# cysS (Cysteine--tRNA ligase), Pseudomonas aeruginosa [Q9I2U7]

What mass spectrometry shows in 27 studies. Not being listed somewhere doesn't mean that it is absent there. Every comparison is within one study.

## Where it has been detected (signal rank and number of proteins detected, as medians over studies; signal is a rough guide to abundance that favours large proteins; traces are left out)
• cultured cells (Pseudomonas aeruginosa with Pseudomonas phage WCHPA-P1): no. 220 of 3400 (1 study)
• cultured cells (Pseudomonas aeruginosa with Pseudomonas phage phiKZ): no. 310 of 3000 (2 studies, 200 to 410)
• pellicle biofilm: no. 250 of 1800 (1 study)
• cultured cells: no. 460 of 2600 (21 studies, middle half 400 to 530)
• intracellular in epithelial cells (Pseudomonas aeruginosa with Homo sapiens): no. 1100 of 4200 (1 study)

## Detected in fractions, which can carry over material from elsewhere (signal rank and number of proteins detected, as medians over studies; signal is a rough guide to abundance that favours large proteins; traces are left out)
• cultured cells, cell surface: no. 180 of 930 (1 study)
• cultured cells, soluble fraction: no. 400 of 2200 (1 study)
• cultured cells, membranes: no. 770 of 3600 (1 study)

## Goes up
• Pseudomonas aeruginosa UCBPP-PA14 cells in MOPS minimal medium | nutrient-replete growth vs 48 h nitrogen starvation | 2× (n=4)

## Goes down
• Pseudomonas aeruginosa clinical isolate LESB58 grown in cation-adjusted Mueller-Hinton broth | carbenicillin (4 h) vs untreated 4 h control | 1.6× (n=4)

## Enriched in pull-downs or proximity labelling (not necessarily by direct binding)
• probe-labelled, biotin-enriched proteins from Pseudomonas aeruginosa PAO1 cells | heme probe IW02 vs DMSO | 2.9× (n=4)